## Felis catus PZP (Pregnancy zone protein-like) [A0ABI7YCX2]

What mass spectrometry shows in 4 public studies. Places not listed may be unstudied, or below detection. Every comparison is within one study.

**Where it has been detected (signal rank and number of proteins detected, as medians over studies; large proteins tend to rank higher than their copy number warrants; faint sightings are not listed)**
blood serum | no. 5 of 140 (1 study)
renal medulla | no. 38 of 2400 (1 study)
blood | no. 21 of 55 (1 study)
renal cortex | no. 200 of 2600 (1 study)

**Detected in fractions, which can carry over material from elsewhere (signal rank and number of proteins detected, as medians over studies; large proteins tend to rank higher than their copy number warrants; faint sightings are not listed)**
kidney, amyloid fibril extract | no. 11 of 390 (1 study)